== Adaptor-related protein complex 3, sigma 2 subunit (AP3S2), Sus scrofa ==

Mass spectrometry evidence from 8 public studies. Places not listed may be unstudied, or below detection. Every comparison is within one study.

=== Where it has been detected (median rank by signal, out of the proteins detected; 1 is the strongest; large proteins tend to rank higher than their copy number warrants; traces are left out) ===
- kidney: #1700 of 3300 (1 study)
- granulosa cells: #2400 of 4300 (1 study)
- pituitary gland: #3200 of 6400 (1 study)
- caudate nucleus: #2900 of 5100 (1 study)
- liver: #3400 of 5600 (1 study)
- pancreas: #3700 of 6500 (2 studies, 2600 to 4700)
- pancreatic ductal organoids: #4600 of 8300 (1 study)